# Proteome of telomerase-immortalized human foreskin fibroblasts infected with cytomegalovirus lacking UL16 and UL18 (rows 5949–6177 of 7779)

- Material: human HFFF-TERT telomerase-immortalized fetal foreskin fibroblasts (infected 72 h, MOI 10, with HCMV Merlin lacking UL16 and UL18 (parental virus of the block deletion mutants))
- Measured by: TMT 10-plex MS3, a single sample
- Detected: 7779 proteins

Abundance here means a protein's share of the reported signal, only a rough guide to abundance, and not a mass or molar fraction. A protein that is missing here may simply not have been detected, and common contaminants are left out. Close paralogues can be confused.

| Gene | Protein id | Description | Matched species | Amount (ppm) |
| --- | --- | --- | --- | --- |
| SMAD3 | P84022 | Mothers against decapentaplegic homolog 3 | Homo sapiens | 20 |
| DCAKD | Q8WVC6 | Dephospho-CoA kinase domain-containing protein | Homo sapiens | 20 |
| CHN1 | P15882 | N-chimaerin | Homo sapiens | 20 |
| TTI1 | O43156 | TELO2-interacting protein 1 homolog | Homo sapiens | 19 |
| SIPA1L3 | O60292 | Signal-induced proliferation-associated 1-like protein 3 | Homo sapiens | 19 |
| ANO6 | Q4KMQ2 | Anoctamin-6 | Homo sapiens | 19 |
| WIPF1 | O43516 | WAS/WASL-interacting protein family member 1 | Homo sapiens | 19 |
| PDCD2 | Q16342 | Programmed cell death protein 2 | Homo sapiens | 19 |
| FAM193A | P78312 | Protein FAM193A | Homo sapiens | 19 |
| ZNF280D | Q6N043 | Zinc finger protein 280D | Homo sapiens | 19 |
| HAUS5 | O94927 | HAUS augmin-like complex subunit 5 | Homo sapiens | 19 |
| DHX35 | Q9H5Z1 | Probable ATP-dependent RNA helicase DHX35 | Homo sapiens | 19 |
| MBLAC2 | Q68D91 | Acyl-coenzyme A thioesterase MBLAC2 | Homo sapiens | 19 |
| CCDC167 | Q9P0B6 | Coiled-coil domain-containing protein 167 | Homo sapiens | 19 |
| CAPN15 | O75808 | Calpain-15 | Homo sapiens | 19 |
| FBXW2 | Q9UKT8 | F-box/WD repeat-containing protein 2 | Homo sapiens | 19 |
| XIAP | P98170 | E3 ubiquitin-protein ligase XIAP | Homo sapiens | 19 |
| SURF4 | O15260 | Surfeit locus protein 4 | Homo sapiens | 19 |
| GPR107 | Q5VW38 | Protein GPR107 | Homo sapiens | 19 |
| CAMKK1 | Q8N5S9 | Calcium/calmodulin-dependent protein kinase kinase 1 | Homo sapiens | 19 |
| GAS7 | O60861 | Growth arrest-specific protein 7 | Homo sapiens | 19 |
| USP30 | Q70CQ3 | Ubiquitin carboxyl-terminal hydrolase 30 | Homo sapiens | 19 |
| ZNG1C | Q5JTY5 | Zinc-regulated GTPase metalloprotein activator 1C | Homo sapiens | 19 |
| SKIL | P12757 | Ski-like protein | Homo sapiens | 19 |
| RELB | Q01201 | Transcription factor RelB | Homo sapiens | 19 |
| ERICH1 | Q86X53 | Glutamate-rich protein 1 | Homo sapiens | 19 |
| RUNX2 | Q13950 | Runt-related transcription factor 2 | Homo sapiens | 19 |
| FAM20B | O75063 | Glycosaminoglycan xylosylkinase | Homo sapiens | 19 |
| NIPSNAP3B | Q9BS92 | Protein NipSnap homolog 3B | Homo sapiens | 19 |
| CHKA | P35790 | Choline kinase alpha | Homo sapiens | 19 |
| FAM32A | Q9Y421 | Protein FAM32A | Homo sapiens | 19 |
| CDK16 | Q00536 | Cyclin-dependent kinase 16 | Homo sapiens | 19 |
| CHEK2 | O96017 | Serine/threonine-protein kinase Chk2 | Homo sapiens | 19 |
| DYNLT3 | P51808 | Dynein light chain Tctex-type 3 | Homo sapiens | 19 |
| PPP2R2D | Q66LE6 | Serine/threonine-protein phosphatase 2A 55 kDa regulatory subunit B delta isoform | Homo sapiens | 19 |
| C1GALT1C1 | Q96EU7 | C1GALT1-specific chaperone 1 | Homo sapiens | 19 |
| APOO | Q9BUR5 | MICOS complex subunit MIC26 | Homo sapiens | 19 |
| KLC3 | Q6P597 | Kinesin light chain 3 | Homo sapiens | 19 |
| ANKRD49 | Q8WVL7 | Ankyrin repeat domain-containing protein 49 | Homo sapiens | 19 |
| CNOT6L | Q96LI5 | CCR4-NOT transcription complex subunit 6-like | Homo sapiens | 19 |
| TRAPPC1 | Q9Y5R8 | Trafficking protein particle complex subunit 1 | Homo sapiens | 19 |
| NPAT | Q14207 | Protein NPAT | Homo sapiens | 19 |
| DYNC1I1 | O14576 | Cytoplasmic dynein 1 intermediate chain 1 | Homo sapiens | 19 |
| FBXL3 | Q9UKT7 | F-box/LRR-repeat protein 3 | Homo sapiens | 19 |
| CDR2L | Q86X02 | Cerebellar degeneration-related protein 2-like | Homo sapiens | 19 |
| PLEKHA2 | Q9HB19 | Pleckstrin homology domain-containing family A member 2 | Homo sapiens | 19 |
| PLP2 | Q04941 | Proteolipid protein 2 | Homo sapiens | 19 |
| CEP120 | Q8N960 | Centrosomal protein of 120 kDa | Homo sapiens | 19 |
| POT1 | Q9NUX5 | Protection of telomeres protein 1 | Homo sapiens | 19 |
| GPSM2 | P81274 | G-protein-signaling modulator 2 | Homo sapiens | 19 |
| TNKS | O95271 | Poly [ADP-ribose] polymerase tankyrase-1 | Homo sapiens | 19 |
| NHS | Q6T4R5 | Actin remodeling regulator NHS | Homo sapiens | 19 |
| LYSMD1 | Q96S90 | LysM and putative peptidoglycan-binding domain-containing protein 1 | Homo sapiens | 19 |
| LDAF1 | Q96B96 | Lipid droplet assembly factor 1 | Homo sapiens | 19 |
| ATP9A | O75110 | Probable phospholipid-transporting ATPase IIA | Homo sapiens | 19 |
| WDR6 | Q9NNW5 | tRNA (34-2'-O)-methyltransferase regulator WDR6 | Homo sapiens | 19 |
| LETMD1 | Q6P1Q0 | LETM1 domain-containing protein 1 | Homo sapiens | 19 |
| SEMA3A | Q14563 | Semaphorin-3A | Homo sapiens | 19 |
| ITM2B | Q9Y287 | Integral membrane protein 2B | Homo sapiens | 19 |
| ALKBH1 | Q13686 | Nucleic acid dioxygenase ALKBH1 | Homo sapiens | 19 |
| TNK2 | Q07912 | Activated CDC42 kinase 1 | Homo sapiens | 19 |
| NOTCH1 | P46531 | Neurogenic locus notch homolog protein 1 | Homo sapiens | 19 |
| STXBP4 | Q6ZWJ1 | Syntaxin-binding protein 4 | Homo sapiens | 19 |
| CLN8 | Q9UBY8 | Protein CLN8 | Homo sapiens | 19 |
| NSD2 | O96028 | Histone-lysine N-methyltransferase NSD2 | Homo sapiens | 19 |
| TMEM33 | P57088 | Transmembrane protein 33 | Homo sapiens | 19 |
| L3MBTL2 | Q969R5 | Lethal(3)malignant brain tumor-like protein 2 | Homo sapiens | 19 |
| ULBP2 | Q9BZM5 | UL16-binding protein 2 | Homo sapiens | 19 |
| COQ5 | Q5HYK3 | 2-methoxy-6-polyprenyl-1,4-benzoquinol methylase, mitochondrial | Homo sapiens | 19 |
| SGSM3 | Q96HU1 | Small G protein signaling modulator 3 | Homo sapiens | 19 |
| SLC25A44 | Q96H78 | Solute carrier family 25 member 44 | Homo sapiens | 19 |
| RBKS | Q9H477 | Ribokinase | Homo sapiens | 19 |
| TOX2 | Q96NM4 | TOX high mobility group box family member 2 | Homo sapiens | 19 |
| HINT3 | Q9NQE9 | Adenosine 5'-monophosphoramidase HINT3 | Homo sapiens | 19 |
| HSF1 | Q00613 | Heat shock factor protein 1 | Homo sapiens | 19 |
| TIMELESS | Q9UNS1 | Protein timeless homolog | Homo sapiens | 19 |
| ATRIP | Q8WXE1 | ATR-interacting protein | Homo sapiens | 19 |
| SCRN3 | Q0VDG4 | Secernin-3 | Homo sapiens | 19 |
| MIEF1 | Q9NQG6 | Mitochondrial dynamics protein MIEF1 | Homo sapiens | 19 |
| SMURF2 | Q9HAU4 | E3 ubiquitin-protein ligase SMURF2 | Homo sapiens | 19 |
| ZCCHC9 | Q8N567 | Zinc finger CCHC domain-containing protein 9 | Homo sapiens | 19 |
| ZBTB3 | Q9H5J0 | Zinc finger and BTB domain-containing protein 3 | Homo sapiens | 19 |
| TPD52L1 | Q16890 | Tumor protein D53 | Homo sapiens | 19 |
| FIGNL1 | Q6PIW4 | Fidgetin-like protein 1 | Homo sapiens | 19 |
| BRMS1L | Q5PSV4 | Breast cancer metastasis-suppressor 1-like protein | Homo sapiens | 19 |
| WRN | Q14191 | Bifunctional 3'-5' exonuclease/ATP-dependent helicase WRN | Homo sapiens | 19 |
| LTO1 | Q8WV07 | Protein LTO1 homolog | Homo sapiens | 19 |
| TSPAN6 | O43657 | Tetraspanin-6 | Homo sapiens | 19 |
| PHF8 | Q9UPP1 | Histone lysine demethylase PHF8 | Homo sapiens | 19 |
| PALM3 | A6NDB9 | Paralemmin-3 | Homo sapiens | 19 |
| TBC1D10A | Q9BXI6 | TBC1 domain family member 10A | Homo sapiens | 19 |
| SPNS1 | Q9H2V7 | Protein spinster homolog 1 | Homo sapiens | 19 |
| CDC123 | O75794 | Translation initiation factor eIF2 assembly protein | Homo sapiens | 19 |
| SHB | Q15464 | SH2 domain-containing adapter protein B | Homo sapiens | 19 |
| NXT1 | Q9UKK6 | NTF2-related export protein 1 | Homo sapiens | 19 |
| TMEM184B | Q9Y519 | Transmembrane protein 184B | Homo sapiens | 18 |
| ZNHIT2 | Q9UHR6 | Zinc finger HIT domain-containing protein 2 | Homo sapiens | 18 |
| AKTIP | Q9H8T0 | AKT-interacting protein | Homo sapiens | 18 |
| ZRSR2 | Q15696 | U2 small nuclear ribonucleoprotein auxiliary factor 35 kDa subunit-related protein 2 | Homo sapiens | 18 |
| TRAPPC4 | Q9Y296 | Trafficking protein particle complex subunit 4 | Homo sapiens | 18 |
| LTBP3 | Q9NS15 | Latent-transforming growth factor beta-binding protein 3 | Homo sapiens | 18 |
| ABHD4 | Q8TB40 | (Lyso)-N-acylphosphatidylethanolamine lipase | Homo sapiens | 18 |
| KCTD13 | Q8WZ19 | BTB/POZ domain-containing adapter for CUL3-mediated RhoA degradation protein 1 | Homo sapiens | 18 |
| TANGO6 | Q9C0B7 | Transport and Golgi organization protein 6 homolog | Homo sapiens | 18 |
| TNRC6C | Q9HCJ0 | Trinucleotide repeat-containing gene 6C protein | Homo sapiens | 18 |
| TEFM | Q96QE5 | Transcription elongation factor, mitochondrial | Homo sapiens | 18 |
| XBP1 | P17861 | X-box-binding protein 1 | Homo sapiens | 18 |
| PLEKHJ1 | Q9NW61 | Pleckstrin homology domain-containing family J member 1 | Homo sapiens | 18 |
| COA5 | Q86WW8 | Cytochrome c oxidase assembly factor 5 | Homo sapiens | 18 |
| ASXL2 | Q76L83 | Putative Polycomb group protein ASXL2 | Homo sapiens | 18 |
| RAPGEF2 | Q9Y4G8 | Rap guanine nucleotide exchange factor 2 | Homo sapiens | 18 |
| PYGO2 | Q9BRQ0 | Pygopus homolog 2 | Homo sapiens | 18 |
| WTIP | A6NIX2 | Wilms tumor protein 1-interacting protein | Homo sapiens | 18 |
| FUNDC2 | Q9BWH2 | FUN14 domain-containing protein 2 | Homo sapiens | 18 |
| NFYB | P25208 | Nuclear transcription factor Y subunit beta | Homo sapiens | 18 |
| PPIC | P45877 | Peptidyl-prolyl cis-trans isomerase C | Homo sapiens | 18 |
| FBXO38 | Q6PIJ6 | F-box only protein 38 | Homo sapiens | 18 |
| GTF2A2 | P52657 | Transcription initiation factor IIA subunit 2 | Homo sapiens | 18 |
| UNG | P13051 | Uracil-DNA glycosylase | Homo sapiens | 18 |
| GPR180 | Q86V85 | Integral membrane protein GPR180 | Homo sapiens | 18 |
| GZF1 | Q9H116 | GDNF-inducible zinc finger protein 1 | Homo sapiens | 18 |
| CMTR2 | Q8IYT2 | Cap-specific mRNA (nucleoside-2'-O-)-methyltransferase 2 | Homo sapiens | 18 |
| NDUFB1 | O75438 | NADH dehydrogenase [ubiquinone] 1 beta subcomplex subunit 1 | Homo sapiens | 18 |
| NPTN | Q9Y639 | Neuroplastin | Homo sapiens | 18 |
| B3GAT3 | O94766 | Galactosylgalactosylxylosylprotein 3-beta-glucuronosyltransferase 3 | Homo sapiens | 18 |
| TMEM135 | Q86UB9 | Transmembrane protein 135 | Homo sapiens | 18 |
| THEM6 | Q8WUY1 | Protein THEM6 | Homo sapiens | 18 |
| NOP10 | Q9NPE3 | H/ACA ribonucleoprotein complex subunit 3 | Homo sapiens | 18 |
| ABTB2 | Q8N961 | Ankyrin repeat and BTB/POZ domain-containing protein 2 | Homo sapiens | 18 |
| FBXO3 | Q9UK99 | F-box only protein 3 | Homo sapiens | 18 |
| PHAF1 | Q9BSU1 | Phagosome assembly factor 1 | Homo sapiens | 18 |
| ZCCHC24 | Q8N2G6 | Zinc finger CCHC domain-containing protein 24 | Homo sapiens | 18 |
| PARP9 | Q8IXQ6 | Protein mono-ADP-ribosyltransferase PARP9 | Homo sapiens | 18 |
| US12 | F5HE44 | Uncharacterized protein US12 | Human cytomegalovirus | 18 |
| GLCCI1 | Q86VQ1 | Glucocorticoid-induced transcript 1 protein | Homo sapiens | 18 |
| HID1 | Q8IV36 | Protein HID1 | Homo sapiens | 18 |
| RIOX1 | Q9H6W3 | Ribosomal oxygenase 1 | Homo sapiens | 18 |
| ACTR5 | Q9H9F9 | Actin-related protein 5 | Homo sapiens | 18 |
| TFB1M | Q8WVM0 | Dimethyladenosine transferase 1, mitochondrial | Homo sapiens | 18 |
| RUNX1 | Q01196 | Runt-related transcription factor 1 | Homo sapiens | 18 |
| TBC1D22B | Q9NU19 | TBC1 domain family member 22B | Homo sapiens | 18 |
| GRAMD1C | Q8IYS0 | Protein Aster-C | Homo sapiens | 18 |
| PCBD1 | P61457 | Pterin-4-alpha-carbinolamine dehydratase | Homo sapiens | 18 |
| TMEM201 | Q5SNT2 | Transmembrane protein 201 | Homo sapiens | 18 |
| IRF2BP2 | Q7Z5L9 | Interferon regulatory factor 2-binding protein 2 | Homo sapiens | 18 |
| SMYD4 | Q8IYR2 | Protein-lysine N-methyltransferase SMYD4 | Homo sapiens | 18 |
| WWC2 | Q6AWC2 | Protein WWC2 | Homo sapiens | 18 |
| SHROOM2 | Q13796 | Protein Shroom2 | Homo sapiens | 18 |
| GATD1 | Q8NB37 | Glutamine amidotransferase-like class 1 domain-containing protein 1 | Homo sapiens | 18 |
| ERCC1 | P07992 | DNA excision repair protein ERCC-1 | Homo sapiens | 18 |
| MTFR1L | Q9H019 | Mitochondrial fission regulator 1-like | Homo sapiens | 18 |
| KSR1 | Q8IVT5 | Kinase suppressor of Ras 1 | Homo sapiens | 18 |
| FLYWCH2 | Q96CP2 | FLYWCH family member 2 | Homo sapiens | 18 |
| PHF1 | O43189 | PHD finger protein 1 | Homo sapiens | 18 |
| NFIL3 | Q16649 | Nuclear factor interleukin-3-regulated protein | Homo sapiens | 18 |
| KLHL22 | Q53GT1 | Kelch-like protein 22 | Homo sapiens | 18 |
| TNFRSF10B | O14763 | Tumor necrosis factor receptor superfamily member 10B | Homo sapiens | 18 |
| ZCCHC14 | Q8WYQ9 | Zinc finger CCHC domain-containing protein 14 | Homo sapiens | 18 |
| KBTBD8 | Q8NFY9 | Kelch repeat and BTB domain-containing protein 8 | Homo sapiens | 18 |
| FAM219B | Q5XKK7 | Protein FAM219B | Homo sapiens | 18 |
| CERS5 | Q8N5B7 | Ceramide synthase 5 | Homo sapiens | 18 |
| SV2A | Q7L0J3 | Synaptic vesicle glycoprotein 2A | Homo sapiens | 18 |
| CCDC171 | Q6TFL3 | Coiled-coil domain-containing protein 171 | Homo sapiens | 18 |
| IL6ST | P40189 | Interleukin-6 receptor subunit beta | Homo sapiens | 18 |
| DAXX | Q9UER7 | Death domain-associated protein 6 | Homo sapiens | 18 |
| TBC1D9 | Q6ZT07 | TBC1 domain family member 9 | Homo sapiens | 18 |
| TRNAU1AP | Q9NX07 | tRNA selenocysteine 1-associated protein 1 | Homo sapiens | 18 |
| TRIM11 | Q96F44 | E3 ubiquitin-protein ligase TRIM11 | Homo sapiens | 18 |
| CDH6 | P55285 | Cadherin-6 | Homo sapiens | 18 |
| GNA12 | Q03113 | Guanine nucleotide-binding protein subunit alpha-12 | Homo sapiens | 18 |
| CPXM2 | Q8N436 | Inactive carboxypeptidase-like protein X2 | Homo sapiens | 18 |
| NOVA1 | P51513 | RNA-binding protein Nova-1 | Homo sapiens | 18 |
| GSE1 | Q14687 | Genetic suppressor element 1 | Homo sapiens | 18 |
| FOSB | P53539 | Protein FosB | Homo sapiens | 18 |
| MCC | P23508 | Colorectal mutant cancer protein | Homo sapiens | 18 |
| UTP23 | Q9BRU9 | rRNA-processing protein UTP23 homolog | Homo sapiens | 18 |
| UL41A | F5HFG3 | Protein UL41A | Human cytomegalovirus | 18 |
| DMAC2 | Q9NW81 | Distal membrane-arm assembly complex protein 2 | Homo sapiens | 18 |
| ALG11 | Q2TAA5 | GDP-Man:Man(3)GlcNAc(2)-PP-Dol alpha-1,2-mannosyltransferase | Homo sapiens | 18 |
| HEATR6 | Q6AI08 | HEAT repeat-containing protein 6 | Homo sapiens | 18 |
| SIX4 | Q9UIU6 | Homeobox protein SIX4 | Homo sapiens | 18 |
| L3HYPDH | Q96EM0 | Trans-3-hydroxy-L-proline dehydratase | Homo sapiens | 18 |
| PIGU | Q9H490 | GPI-anchor transamidase component PIGU | Homo sapiens | 18 |
| RNF181 | Q9P0P0 | E3 ubiquitin-protein ligase RNF181 | Homo sapiens | 18 |
| VWA1 | Q6PCB0 | von Willebrand factor A domain-containing protein 1 | Homo sapiens | 18 |
| ABCB10 | Q9NRK6 | ATP-binding cassette sub-family B member 10, mitochondrial | Homo sapiens | 18 |
| NSUN6 | Q8TEA1 | tRNA (cytosine(72)-C(5))-methyltransferase NSUN6 | Homo sapiens | 18 |
| PLCB4 | Q15147 | 1-phosphatidylinositol 4,5-bisphosphate phosphodiesterase beta-4 | Homo sapiens | 18 |
| PIK3CD | O00329 | Phosphatidylinositol 4,5-bisphosphate 3-kinase catalytic subunit delta isoform | Homo sapiens | 18 |
| TWNK | Q96RR1 | Twinkle mtDNA helicase | Homo sapiens | 18 |
| SLC9A6 | Q92581 | Sodium/hydrogen exchanger 6 | Homo sapiens | 18 |
| PMS1 | P54277 | PMS1 protein homolog 1 | Homo sapiens | 18 |
| PLEKHG3 | A1L390 | Pleckstrin homology domain-containing family G member 3 | Homo sapiens | 18 |
| SSBP3 | Q9BWW4 | Single-stranded DNA-binding protein 3 | Homo sapiens | 18 |
| MERTK | Q12866 | Tyrosine-protein kinase Mer | Homo sapiens | 18 |
| ATF4 | P18848 | Cyclic AMP-dependent transcription factor ATF-4 | Homo sapiens | 18 |
| GPN1 | Q9HCN4 | GPN-loop GTPase 1 | Homo sapiens | 18 |
| ING1 | Q9UK53 | Inhibitor of growth protein 1 | Homo sapiens | 18 |
| PPP3CC | P48454 | Serine/threonine-protein phosphatase 2B catalytic subunit gamma isoform | Homo sapiens | 18 |
| TSEN34 | Q9BSV6 | tRNA-splicing endonuclease subunit Sen34 | Homo sapiens | 18 |
| SSR2 | P43308 | Translocon-associated protein subunit beta | Homo sapiens | 18 |
| PYROXD1 | Q8WU10 | Pyridine nucleotide-disulfide oxidoreductase domain-containing protein 1 | Homo sapiens | 18 |
| ARAP3 | Q8WWN8 | Arf-GAP with Rho-GAP domain, ANK repeat and PH domain-containing protein 3 | Homo sapiens | 18 |
| HMGN4 | O00479 | High mobility group nucleosome-binding domain-containing protein 4 | Homo sapiens | 18 |
| ABRAXAS1 | Q6UWZ7 | BRCA1-A complex subunit Abraxas 1 | Homo sapiens | 17 |
| DGUOK | Q16854 | Deoxyguanosine kinase, mitochondrial | Homo sapiens | 17 |
| NUDT1 | P36639 | Oxidized purine nucleoside triphosphate hydrolase | Homo sapiens | 17 |
| HLCS | P50747 | Biotin--protein ligase | Homo sapiens | 17 |
| MARF1 | Q9Y4F3 | Meiosis regulator and mRNA stability factor 1 | Homo sapiens | 17 |
| USP22 | Q9UPT9 | Ubiquitin carboxyl-terminal hydrolase 22 | Homo sapiens | 17 |
| RNF5 | Q99942 | E3 ubiquitin-protein ligase RNF5 | Homo sapiens | 17 |
| DDX11 | Q96FC9 | ATP-dependent DNA helicase DDX11 | Homo sapiens | 17 |
| ST7 | Q9NRC1 | Suppressor of tumorigenicity 7 protein | Homo sapiens | 17 |
| MYO1G | B0I1T2 | Unconventional myosin-Ig | Homo sapiens | 17 |
| BMAL1 | O00327 | Basic helix-loop-helix ARNT-like protein 1 | Homo sapiens | 17 |
| PDLIM3 | Q53GG5 | PDZ and LIM domain protein 3 | Homo sapiens | 17 |
| GTPBP3 | Q969Y2 | 5-taurinomethyluridine-[tRNA] synthase subunit GTPB3, mitochondrial | Homo sapiens | 17 |
| CNST | Q6PJW8 | Consortin | Homo sapiens | 17 |
| PAPPA | Q13219 | Pappalysin-1 | Homo sapiens | 17 |
| UNC13A | Q9UPW8 | Protein unc-13 homolog A | Homo sapiens | 17 |
| POP7 | O75817 | Ribonuclease P protein subunit p20 | Homo sapiens | 17 |
| LNPEP | Q9UIQ6 | Leucyl-cystinyl aminopeptidase | Homo sapiens | 17 |
| WWP2 | O00308 | NEDD4-like E3 ubiquitin-protein ligase WWP2 | Homo sapiens | 17 |
| DNAJC6 | O75061 | Auxilin | Homo sapiens | 17 |
| EPHX2 | P34913 | Bifunctional epoxide hydrolase 2 | Homo sapiens | 17 |
| PRMT7 | Q9NVM4 | Protein arginine N-methyltransferase 7 | Homo sapiens | 17 |
| ZZZ3 | Q8IYH5 | ZZ-type zinc finger-containing protein 3 | Homo sapiens | 17 |
| BCAM | P50895 | Basal cell adhesion molecule | Homo sapiens | 17 |
| PACS1 | Q6VY07 | Phosphofurin acidic cluster sorting protein 1 | Homo sapiens | 17 |